# mtlF (Mannitol-specific phosphotransferase enzyme IIA component), Clostridioides difficile

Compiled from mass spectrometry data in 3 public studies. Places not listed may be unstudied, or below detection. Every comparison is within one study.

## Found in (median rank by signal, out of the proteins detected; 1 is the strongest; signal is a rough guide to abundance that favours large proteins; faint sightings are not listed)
cultured cells (Clostridioides difficile with Agathobacter rectalis)	rank 380 of 1700 (1 study)
cultured cells	rank 660 of 1700 (2 studies, 590 to 730)

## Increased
co-culture with Agathobacter rectalis vs mono-culture — Clostridioides difficile 630 grown anaerobically in mGAM medium — 2.2x (n=4)
spores vs vegetative cells — spores of Clostridioides difficile 630 vs vegetative cells of Clostridioides difficile 630 grown in culture — 14x (n=3)